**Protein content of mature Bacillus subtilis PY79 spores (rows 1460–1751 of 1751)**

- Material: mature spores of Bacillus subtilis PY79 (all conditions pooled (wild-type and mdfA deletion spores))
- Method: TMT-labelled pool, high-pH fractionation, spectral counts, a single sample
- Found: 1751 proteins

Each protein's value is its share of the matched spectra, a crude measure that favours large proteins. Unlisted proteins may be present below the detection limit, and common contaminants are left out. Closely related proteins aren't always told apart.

yezG (TIGR01741 family protein) [A0AAQ3EVQ4]: 88 ppm; B4122_0269 (Uncharacterized protein) [A0A063XEM4]: 88 ppm; ricT (Competence/sporulation regulator complex protein RicT) [A0A0G2YMZ4]: 88 ppm; J5227_01725 (LysR family transcriptional regulator) [A0A8I1WB66]: 88 ppm; J5227_11600 (Molybdopterin synthase catalytic subunit) [A0A8I1WGW3]: 88 ppm; J5227_00435 (GNAT family N-acetyltransferase) [A0A8I2B759]: 88 ppm; B4122_4883 (3-oxoacyl-(Acyl-carrier protein) reductase) [A0AAP1DZY9]: 88 ppm; B4122_4739 (Phosphinothricin N-acetyltransferase) [A0AAP1E2Z4]: 88 ppm; murQ (N-acetylmuramic acid 6-phosphate etherase) [A0AAP1E6Q8]: 88 ppm; SC09_contig4orf00113 (Phosphodiesterase) [A0A0D1KGR0]: 88 ppm; glvR (MurR/RpiR family transcriptional regulator GlvR) [A0A0D1KVY1]: 88 ppm; cheV (Chemotaxis protein CheV) [A0A8I1WDE8]: 88 ppm; ytrB (ABC transporter ATP-binding protein) [A0A0D1KXK3]: 88 ppm; argR (Arginine repressor) [A0A164X8L4]: 71 ppm; B4122_4320 (N-acetyl-LL-diaminopimelate deacetylase) [A0AAP1DZS2]: 71 ppm; J5227_15980 (Gfo/Idh/MocA family oxidoreductase) [A0A8I2B8C3]: 71 ppm; aadK (Aminoglycoside 6-adenylyltransferase AadK) [A0A8I2B419]: 71 ppm; J5227_01770 (Spore coat protein) [A0A410YUI5]: 71 ppm; B4122_1605 (Organic hydroperoxide resistance protein) [A0A165AS77]: 71 ppm; B4122_1963 (UDP-glucose 6-dehydrogenase) [A0AAP1H9N3]: 71 ppm; acuA (Acetoin utilization protein AcuA) [A0A0D1KXC0]: 71 ppm; mutM (Formamidopyrimidine-DNA glycosylase) [A0A0D1IVF8]: 71 ppm; fin (Anti-sigma-F factor Fin) [A0A063XD18]: 71 ppm; yqfC (Sporulation protein YqfC) [A0A063X7R0]: 71 ppm; SC09_contig4orf00725 (Cytochrome c551) [A0A0D1KI21]: 71 ppm; SC09_contig4orf00691 (O-acetyltransferase) [A0A085C4J0]: 71 ppm; mtrA (Amino acid permease) [A0AAP2PVZ6]: 71 ppm; B4122_2398 (Membrane protein) [A0AAP1E6I6]: 71 ppm; yuiH (Sulfite oxidase-like oxidoreductase) [A0AAX3RRS8]: 71 ppm.
ykuI (EAL-associated domain-containing protein) [A0AAP2PXW0]: 71 ppm; B4122_0929 ((3R)-hydroxymyristoyl-(Acyl carrier protein) dehydratase) [A0A165AZP1]: 71 ppm; rpmC (50S ribosomal protein L29) [A0AC61Z457]: 71 ppm; B4122_3630 (Secreted protein) [A0AAP1E7A0]: 71 ppm; B4122_2982 (protein-tyrosine-phosphatase) [A0AAP1E785]: 71 ppm; glnR (HTH-type transcriptional regulator GlnR) [A0A857HFX6]: 71 ppm; B4122_4804 (Ribose ABC transport system ATP-binding protein RbsA) [A0AAP1H7V8]: 71 ppm; bmrU (Diacylglycerol kinase family lipid kinase) [A0AAX3RKQ8]: 71 ppm; B4122_4329 (Formimidoylglutamase) [A0AAP1H680]: 71 ppm; cotY (CotY_BACSU) [A0A0A1MB04]: 71 ppm; A0A0E1HZ81 (Stage V sporulation protein SpoVM): 71 ppm; cotN (CotS-related protein) [A0A162TEE2]: 71 ppm; J5227_14125 (DedA family protein) [A0A8I1WHT9]: 71 ppm; ykoG (Two-component system response regulator YkoG) [A0AAP2PYM2]: 71 ppm; B4122_2226 (Stage V sporulation protein AA (SpoVAA)) [A0AAP1EA38]: 71 ppm; B4122_1379 (Uncharacterized protein YyaB-like PH domain-containing protein) [A0AAP1ECM4]: 71 ppm; sspJ (Small acid-soluble spore protein SspJ) [A0AC61YZ52]: 71 ppm; pheA (Prephenate dehydratase) [A0AC61ZZB2]: 71 ppm; yhfF (ASCH domain-containing protein) [A0AC61Z549]: 71 ppm; ytrI (Sporulation membrane protein YtrI) [A0AC61Z066]: 71 ppm; nagB (Glucosamine-6-phosphate deaminase) [A0AAX3RP25]: 71 ppm; scmK (LLM class flavin-dependent oxidoreductase) [A0AAX3RLR2]: 71 ppm; P5633_18345 (Hydrolase) [A0AAX3RLN7]: 71 ppm; ytbE (Aldo/keto reductase YtbE) [A0AAQ3IHU1]: 71 ppm; xseB (Exodeoxyribonuclease 7 small subunit) [A0A080U859]: 71 ppm; racE (Glutamate racemase) [A0AAQ3IHS4]: 71 ppm; B4122_3642 (Histidinol-phosphatase) [A0AAP1E2J9]: 71 ppm; folK (2-amino-4-hydroxy-6-hydroxymethyldihydropteridine diphosphokinase) [A0AAX3RR68]: 71 ppm; B4122_1510 (DUF1641 domain-containing protein) [A0AAP1E3K5]: 71 ppm.
B4122_1478 (PTS system mannose-specific IIB/C/A component) [A0AAP1E442]: 71 ppm; B4122_0532 (Long-chain-fatty-acid--CoA ligase) [A0AAP1ECG2]: 71 ppm; yflK (MOSC domain-containing protein) [A0AAP2PX11]: 71 ppm; yjcK (GNAT family protein) [A0AAP2PXX4]: 71 ppm; nagR (Transcriptional regulator NagR) [A0AAQ3ESZ4]: 71 ppm; yugH (Aminotransferase) [A0A165A4G4]: 71 ppm; sirC (precorrin-2 dehydrogenase) [A0AAX3RH72]: 71 ppm; dltD (Protein DltD) [A0AAX3RTV4]: 71 ppm; yusE (Thioredoxin family protein) [A0AAQ3ER51]: 71 ppm; yxjI (LURP-one-related/scramblase family protein) [A0AC61YYC0]: 71 ppm; rsbRB (RsbT co-antagonist RsbRB) [A0AC62A430]: 71 ppm; pksI (Polyketide synthase I) [U5UA62]: 71 ppm; mtlR (Mannitol operon activator BglG family) [A0A165AZI3]: 71 ppm; yrdA (DinB family protein) [A0A8I1WA97]: 71 ppm; B4122_2553 (Glutathione-regulated potassium-efflux system ancillary protein KefF) [A0AAP1E616]: 71 ppm; trpC (Indole-3-glycerol phosphate synthase) [A3F3P3]: 71 ppm; pksR (Polyketide synthase R) [U5U7E3]: 71 ppm; B4122_2630 (3-oxoacyl-(Acyl-carrier protein) reductase) [A0AAP1E2N1]: 71 ppm; rlmH (Ribosomal RNA large subunit methyltransferase H) [A0A0D1L3A8]: 71 ppm; fapR (Transcription factor FapR) [A0A0D1JJB6]: 71 ppm; SC09_contig4orf00285 (Oxidoreductase) [A0A0D1IZQ1]: 71 ppm; SC09_contig4orf00432 (Molybdate binding regulator) [A0A0D1J030]: 71 ppm; iolI (2-keto-myo-inositol isomerase) [A0AC62A139]: 71 ppm; yceE (Stress adaptation protein) [A0A063XE40]: 71 ppm; spoIIAA (Anti-sigma F factor antagonist) [A0A063X7R5]: 71 ppm; ricA (Master regulator for biofilm formation) [A0A063XBH1]: 71 ppm; araR (Arabinose utilization transcriptional regulator AraR) [A0A085C491]: 71 ppm; maf (dTTP/UTP pyrophosphatase) [A0A085C8I3]: 71 ppm; copZ (Copper chaperone CopZ) [A0A0C3JNF4]: 71 ppm.
yvqK (Corrinoid adenosyltransferase) [A0A0D1KBD5]: 71 ppm; ruvA (Holliday junction branch migration complex subunit RuvA) [A0A8I1WAB2]: 71 ppm; resC (Cytochrome c biogenesis protein ResC) [A0A8I1WAV0]: 71 ppm; hemD (Uroporphyrinogen-III synthase) [A0A8I1WBQ4]: 71 ppm; J5227_15685 (TetR/AcrR family transcriptional regulator) [A0A8I1WGF1]: 71 ppm; J5227_20930 (MBL fold metallo-hydrolase) [A0A8I1WK33]: 71 ppm; J5227_01785 (Spore coat protein) [A0A8I2B7D3]: 71 ppm; uppS (Isoprenyl transferase) [A0A063XDJ9]: 71 ppm; A0A0D1I9J7 (Lipoprotein): 71 ppm; ywcH (LLM class flavin-dependent oxidoreductase) [A0AAQ3IG51]: 71 ppm; yuxK (Thiol-disulfide oxidoreductase DCC family protein) [A0AAX3RRX1]: 71 ppm; B4122_1641 (RsgI N-terminal anti-sigma domain-containing protein) [A0AAP1E3D6]: 71 ppm; SC09_Contig19orf01467 (Alcohol dehydrogenase YogA) [A0A0D1JK11]: 71 ppm; yhaQ (ABC transporter ATP-binding protein) [A0AAX3RQB9]: 71 ppm; pxpB (5-oxoprolinase subunit B) [A0AAQ3EN46]: 71 ppm; ctpB (C-terminal processing peptidase) [A0AAP2PZ50]: 71 ppm; oxdC (Oxalate decarboxylase) [A0AAP2M2N2]: 71 ppm; B4122_0630 (N-acetyltransferase domain-containing protein) [A0AAP1HA03]: 71 ppm; B4122_2959 (Nitric oxide synthase oxygenase) [A0AAP1H8P0]: 71 ppm; A0AAP1H632 (Aminodeoxychorismate synthase component 1): 71 ppm; B4122_4850 (Response regulator aspartate phosphatase) [A0AAP1H5Q4]: 71 ppm; B4122_2317 (DNA repair protein RecN) [A0AAP1E6K3]: 71 ppm; menC (o-succinylbenzoate synthase) [A0AAP1E2W4]: 71 ppm; J5227_15345 (Nitric oxide reductase activation protein NorD) [A0A8I2B879]: 71 ppm; resE (histidine kinase) [A0A8I2B735]: 71 ppm; B4122_0524 (Uncharacterized protein) [A0A165B4K9]: 71 ppm; SC09_Contig24orf00581 (DUF2071 domain-containing protein) [A0A0D1L730]: 71 ppm; msmX (Maltodextrin ABC transporter ATP-binding protein MsmX) [A0A063XJ75]: 71 ppm; ypjC (YitT family protein) [A0A063XF98]: 71 ppm.
spoVB (Stage V sporulation protein B) [A0A8I2B447]: 71 ppm; tcyP (L-cystine uptake protein TcyP) [A0A162UR63]: 71 ppm; gudB (Glutamate dehydrogenase) [A0A0C3GZC9]: 71 ppm; purT (Formate-dependent phosphoribosylglycinamide formyltransferase) [A0AAX3RQW0]: 71 ppm; ywdF (Glycosyltransferase family 2 protein) [A0AC61YYG3]: 71 ppm; racX (RacX protein) [G3CAF8]: 71 ppm; bsdC (Phenolic acid decarboxylase) [A0A0K6JYG9]: 71 ppm; ywnB (NAD(P)-dependent oxidoreductase) [A0AAQ3EZ67]: 71 ppm; yuzD (YuzD family protein) [A0AAQ3IFL9]: 71 ppm; pbpB (serine-type D-Ala-D-Ala carboxypeptidase) [A0AAQ3EV60]: 71 ppm; ylyA (Sporulation-related RNA polymerase-binding protein YlyA) [A0AAQ3EN01]: 71 ppm; nadA (Quinolinate synthase) [A0AAP1E8Q4]: 71 ppm; cypA (Cytochrome P450) [A0AAQ3ER96]: 71 ppm; rfbB (dTDP-glucose 4,6-dehydratase) [A0A164Y991]: 71 ppm; B4122_2560 (Rhodanese-like domain protein) [A0A165ALL2]: 71 ppm; mutS (DNA mismatch repair protein MutS) [A0A0D1LA33]: 71 ppm; nrdF (Ribonucleoside-diphosphate reductase subunit beta) [A0A0D1ITT4]: 71 ppm; birA (Bifunctional ligase/repressor BirA) [A0A085C6X0]: 71 ppm; recR (Recombination protein RecR) [A0A085C0W8]: 71 ppm; SC09_Contig25orf00891 (Transcriptional regulator) [A0A0D1KXS6]: 71 ppm; padR (Negative regulator of phenolic acid metabolism PadR) [A0AAP1H8T3]: 71 ppm; B4122_1114 (Branched-chain-amino-acid aminotransferase) [A0AAP1HBP9]: 71 ppm; sspK (Small, acid-soluble spore protein K) [A0A063XDW7]: 71 ppm; nap (Carboxyl esterase NP) [Q59248]: 53 ppm; niaP (Niacin permease NiaP) [A0AC62A0S8]: 53 ppm; ypzD (Spore germination protein) [A0AC61ZZ40]: 53 ppm; QL281_22790 (T7SS effector LXG polymorphic toxin) [A0AAQ3ENP4]: 53 ppm; ydfG (Carboxymuconolactone decarboxylase family protein) [A0AAP2M4M3]: 53 ppm; dltB (Teichoic acid D-alanyltransferase) [A0AAQ3ETJ3]: 53 ppm.
sapB (MgtC/SapB family protein) [A0AAQ3ENM1]: 53 ppm; gerAB (Spore germination receptor protein GerAB) [A0A8I1WDE9]: 53 ppm; yizC (DUF3813 domain-containing protein) [A0A0C3LFF3]: 53 ppm; SC09_Contig28orf00044 (Immunity protein WapI) [A0A0D1ILB6]: 53 ppm; SC09_Contig24orf00083 (Metal-dependent hydrolase) [A0A0D1JFK6]: 53 ppm; SC09_Contig19orf01480 (Uracil DNA glycosylase superfamily protein) [A0A0D1JK23]: 53 ppm; SC09_Contig28orf00095 (Amino-acid ABC transporter ATP-binding protein YtmN) [A0A0D1KMC7]: 53 ppm; SC09_Contig25orf00783 (Uronase) [A0A0D1KPN9]: 53 ppm; fliY (Flagellar motor switch protein FliN) [A0A0D1KV75]: 53 ppm; ywoD (MFS transporter) [A0AAQ3EZU8]: 53 ppm; SC09_Contig24orf00241 (Class I SAM-dependent methyltransferase) [A0A0D1L6C1]: 53 ppm; rapG (Response regulator aspartate phosphatase) [A0A0K6M8U4]: 53 ppm; B4122_0686 (Membrane protein) [A0A162UVT2]: 53 ppm; nupQ (Guanosine ABC transporter permease NupQ) [A0A8I1WDR1]: 53 ppm; SC09_Contig25orf00810 (Surfactin synthetase) [A0A0D1KXM0]: 53 ppm; J5227_16165 (YihY family inner membrane protein) [A0A8I1WGK8]: 53 ppm; scuA (Cytochrome c oxidase assembly accessory protein ScuA) [A0A8I1WGX6]: 53 ppm; J5227_18360 (DNA methylase N-4/N-6 domain-containing protein) [A0A8I1WIK8]: 53 ppm; frlD (Fructosamine kinase FrlD) [A0A8I2B8H5]: 53 ppm; B4122_4884 (Bacilysin biosynthesis protein BacB) [A0AAP1DYS6]: 53 ppm; B4122_2983 (YfkI) [A0AAP1E3H2]: 53 ppm; B4122_3502 (Metal-dependent hydrolase) [A0AAP1E4I8]: 53 ppm; B4122_1515 (Starvation sensing protein RspB) [A0AAP1E7R7]: 53 ppm; B4122_2779 ([Ribosomal protein bS18]-alanine N-acetyltransferase) [A0AAP1H8F0]: 53 ppm; mrpE (Na(+) H(+) antiporter subunit E) [A0AAP2PYF5]: 53 ppm; ydfI (Two-component system response regulator YdfI) [A0AAP2PYR9]: 53 ppm; yuiD (Divergent PAP2 family protein) [A0A0C3KWH0]: 53 ppm; mraZ (Transcriptional regulator MraZ) [A0A0A1LWP4]: 53 ppm; gsiB (General stress protein) [A0A085C317]: 53 ppm.
acyP (Acylphosphatase) [A0A063XI17]: 53 ppm; yfmJ (NADP-dependent oxidoreductase) [A0AAQ3IDV5]: 53 ppm; glcF (Glycolate oxidase iron-sulfur subunit) [A0AAX3RU47]: 53 ppm; B4122_1585 (Dipeptide transport ATP-binding protein DppD) [A0AAP1E3S3]: 53 ppm; SC09_Contig19orf00958 (N-acetyltransferase domain-containing protein) [A0A0D1L9F6]: 53 ppm; ycgK (LysR family transcriptional regulator) [A0AAP2LXK0]: 53 ppm; B4122_3075 (YVAO protein) [A0AAP1H712]: 53 ppm; B4122_3431 (Cell division protein FtsW / Stage V sporulation protein E) [A0AAP1E4K6]: 53 ppm; J5227_01655 (Cysteine hydrolase) [A0A8I1WC26]: 53 ppm; SC09_contig4orf01111 (HTH-type transcriptional regulator YwgB) [A0A0D1KJ33]: 53 ppm; yvrO (ABC transporter ATP-binding protein) [A0A0C3I2M7]: 53 ppm; coaX (Type III pantothenate kinase) [A0A063XBT9]: 53 ppm; rfbD (dTDP-4-dehydrorhamnose reductase) [A0A8I1WJ73]: 53 ppm; PsrfA-srfAA-lchAA (Recombinant surfactin/lichenysin A synthetase) [Q9X579]: 53 ppm; nin (DNA-entry nuclease inhibitor) [A0AC62A1W0]: 53 ppm; P5658_25560 (Tyrosine-type recombinase/integrase) [A0AC61YXD8]: 53 ppm; sigV (RNA polymerase sigma factor) [A0AAX3RVE4]: 53 ppm; pabC (aminodeoxychorismate lyase) [A0AAX3RQ94]: 53 ppm; recG (ATP-dependent DNA helicase RecG) [A0AAX3RMC0]: 53 ppm; ppuG (Glycosyltransferase) [A0AAX3RI69]: 53 ppm; B4122_0761 (Alkaline phosphatase) [A0AAP2PVT4]: 53 ppm; queF (NADPH-dependent 7-cyano-7-deazaguanine reductase) [A0A063X9I2]: 53 ppm; glxA (Glyoxalase GlxA) [A0A063XAP8]: 53 ppm; yezF (DUF2892 domain-containing protein) [A0A063XCT2]: 53 ppm; pyrD (Dihydroorotate dehydrogenase) [A0A165ADE9]: 53 ppm; spoVR (Stage V sporulation protein SpoVR) [A0AAQ3EN85]: 53 ppm; opcR (HTH-type transcriptional regulator) [A0A0D1KHM3]: 53 ppm; B4122_4863 (Transcriptional regulator MarR family) [A0AAP1H5N2]: 53 ppm; J5227_22190 (Phosphotransferase enzyme family protein) [A0A8I2BB21]: 53 ppm.
B4122_4901 (SpsD) [A0AAP1DWE8]: 53 ppm; B4122_0009 (3-oxoacyl-(Acyl-carrier-protein) synthase) [A0AAP1E129]: 53 ppm; B4122_3130 (histidine kinase) [A0AAP1E2L8]: 53 ppm; B4122_4875 (LysR family transcriptional regulator YeiE) [A0AAP1E4R9]: 53 ppm; B4122_3178 (Toprim domain protein) [A0AAP1E4T1]: 53 ppm; B4122_2268 (Arginine utilization protein RocB) [A0AAP1E8K5]: 53 ppm; menH (Putative 2-succinyl-6-hydroxy-2,4-cyclohexadiene-1-carboxylate synthase) [A0AAP1ECV3]: 53 ppm; B4122_0962 (DNA-binding response regulator) [A0AAP1EDD9]: 53 ppm; B4122_3677 (Cysteine desulfurase) [A0AAP1H8M7]: 53 ppm; cax (Ca(2+)/H(+) antiporter) [A0A0A1MBZ2]: 53 ppm; B4122_1344 (Major facilitator superfamily (MFS) profile domain-containing protein) [A0AAP1H967]: 53 ppm; B4122_1916 (Two-component response regulator BceR) [A0AAP1HAE9]: 53 ppm; yxdL (ABC transporter ATP-binding protein YxdL) [A0AAP2LWT4]: 53 ppm; tagB (Teichoic acid glycerol-phosphate primase) [A0AAP2M4D5]: 53 ppm; hdhQ (Mn(2+)-dependent (Deoxy)ribonucleoside pyrophosphohydrolase) [A0AAP2M5G7]: 53 ppm; yfkN (Multifunctional 2',3'-cyclic-nucleotide 2'-phosphodiesterase/3'-nucleotidase/5'-nucleotidase) [A0AAQ3EKY7]: 53 ppm; iolE (Inosose dehydratase) [A0AAQ3ENV2]: 53 ppm; yfnE (Glycosyltransferase family 2 protein) [A0AAQ3ETT0]: 53 ppm; yrpB (Probable nitronate monooxygenase) [A0AAQ3ETV6]: 53 ppm; gmuD (6-phospho-beta-glucosidase) [A0A8I2B9Q1]: 53 ppm; J5227_04240 (Serine hydrolase) [A0A8I2B5Z2]: 53 ppm; J5227_22010 (DsbA family protein) [A0A8I1WL38]: 53 ppm; J5227_19875 (HD domain-containing protein) [A0A8I1WK71]: 53 ppm; B4122_1363 (Thymidylate kinase) [A0AAP1E4N4]: 53 ppm; ktrA (Potassium uptake protein KtrA) [A0A165A535]: 53 ppm; gerE (Major transcriptional regulator of spore coat formation GerE) [A0A063XIP8]: 53 ppm; P5633_05315 (YwlB) [A0A0C3GVR2]: 53 ppm; ypuA (DUF1002 domain-containing protein) [A0A0C3KMD1]: 53 ppm; SC09_Contig28orf00422 (peptidylprolyl isomerase) [A0A0D1IM60]: 53 ppm.
SC09_Contig25orf00767 (Aspartokinase) [A0A0D1INM9]: 53 ppm; SC09_Contig24orf00204 (Acetylornithine deacetylase) [A0A0D1IPK4]: 53 ppm; rsmD (16S rRNA (Guanine(966)-N(2))-methyltransferase RsmD) [A0A0D1IT15]: 53 ppm; SC09_Contig24orf00620 (2-methylcitrate dehydratase) [A0A0D1KRS2]: 53 ppm; SC09_Contig28orf00195 (Glycerate kinase) [A0A0D1KUW4]: 53 ppm; SC09_Contig19orf01481 (N-acetyltransferase domain-containing protein) [A0A0D1KVV2]: 53 ppm; ydgF (Amino acid permease) [A0A0G2YPE9]: 53 ppm; frlR (HTH-type transcriptional regulator yurK) [A0A0G2YVS8]: 53 ppm; B4122_0065 (ROK family protein) [A0A162UXJ2]: 53 ppm; pcp (Pyrrolidone-carboxylate peptidase) [A0A165B1V6]: 53 ppm; ylbG (UPF0298 protein J5227_17360) [A0A2J0WET6]: 53 ppm; A0A8I1WBR7 (8-amino-7-ketopelargonate synthase): 53 ppm; trpD (Anthranilate phosphoribosyltransferase) [A0A8I1WDH6]: 53 ppm; ylmB (N-formyl-4-amino-5-aminomethyl-2-methylpyrimidine deformylase) [A0AAQ3IE49]: 53 ppm; essC (Type VII secretion protein EssC) [A0AAQ3II26]: 53 ppm; ycdF (SDR family oxidoreductase) [A0AAX3RKM5]: 53 ppm; J5227_00570 (Acyl-CoA carboxylase subunit beta) [A0A8I2B6X9]: 53 ppm; B4122_4402 (Transport ATP-binding protein CydD) [A0AAP1E3A2]: 53 ppm; B4122_4607 (Transcription antiterminator GlcT) [A0AAP1E4Q4]: 53 ppm; B4122_1135 (Glycerol-3-phosphate transporter) [A0AAP1E8C2]: 53 ppm; B4122_2034 (Spore protein YkvP/CgeB glycosyl transferase-like domain-containing protein) [A0AAP1H809]: 53 ppm; B4122_2397 (serine-type D-Ala-D-Ala carboxypeptidase) [A0AAP1H8D2]: 53 ppm; B4122_1519 (Hexuronate utilization operon transcriptional repressor ExuR) [A0AAP1H8W6]: 53 ppm; ylqD (YlqD family protein) [A0AAP2M758]: 53 ppm; yqeW (Na/Pi symporter) [A0AAQ3ER23]: 53 ppm; polC (DNA polymerase III PolC-type) [A0AAQ3IGQ7]: 53 ppm; cls (Cardiolipin synthase) [A0AAQ3IL78]: 53 ppm; yfjP (DNA-3-methyladenine glycosylase II) [A0AAX3RMF7]: 53 ppm; malL (oligo-1,6-glucosidase) [A0AAX3RN87]: 53 ppm.
holB (DNA polymerase III subunit delta') [A0AAX3RRB1]: 53 ppm; yppC (DUF2515 domain-containing protein) [A0AC61YV78]: 53 ppm; bsdA (Transcriptional regulator BsdA) [A0AC62A1H0]: 53 ppm; J5227_15270 (TraR/DksA family transcriptional regulator) [A0A8I2B875]: 53 ppm; B4122_4749 (Pectin lyase like protein) [A0AAP1DWT9]: 53 ppm; ggaB (Poly(Glucosyl N-acetylgalactosamine 1-phosphate) glucosyltransferase) [A0AAQ3ET26]: 53 ppm; nfeDA (NfeD family protein) [A0AAX3RJL7]: 53 ppm; B4122_4902 (Bacillosamine/Legionaminic acid biosynthesis aminotransferase) [A0AAP1E2M8]: 53 ppm; J5227_17030 (Alpha/beta hydrolase) [A0A8I1WIR4]: 53 ppm; yqfT (DUF2624 domain-containing protein) [A0AC61YV82]: 53 ppm; sdaAB (L-serine deaminase) [A0A8I1WDZ0]: 53 ppm; yocD (S66 family peptidase) [A0AC61YVE4]: 53 ppm; P5658_26480 (LysM peptidoglycan-binding domain-containing protein) [A0AC61ZZL5]: 53 ppm; fhuC (ABC transporter ATP-binding protein) [A0AC62A0P5]: 53 ppm; nupC (Nucleoside permease NupC) [A0AC62A121]: 53 ppm; pxpG (NRAMP family divalent metal transporter) [A0AC62A1L8]: 53 ppm; P5658_17800 (Thymidylate synthase) [A0AC62A3J0]: 53 ppm; azr (Azoreductase) [Q8RR38]: 53 ppm; pksS (Polyketide synthase S) [U5U6P5]: 53 ppm; pksN (Polyketide synthase N) [U5U9S8]: 53 ppm; ctsR (Transcriptional regulator CtsR) [A0A063XA47]: 53 ppm; J5227_16045 (Uncharacterized protein) [A0A085C232]: 53 ppm; yubA (AI-2E family transporter) [A0A0C3M0B9]: 53 ppm; priA (Replication restart protein PriA) [A0A0D1ITD6]: 53 ppm; mrnC (Mini-ribonuclease 3) [A0A0D1KVL5]: 53 ppm; cobB (NAD-dependent protein deacetylase) [A0A0D1L0G5]: 53 ppm; SC09_Contig19orf01464 (Glutathione hydrolase proenzyme) [A0A0D1L3E0]: 53 ppm; tlpC (Methyl-accepting chemotaxis protein) [A0A162UNH9]: 53 ppm; B4122_4822 (Dihydrofolate reductase) [A0A164Y784]: 53 ppm.
sat (Sulfate adenylyltransferase) [A0A165B5C6]: 53 ppm; gntP (Gluconate permease GntP) [A0AAX3RPN0]: 53 ppm.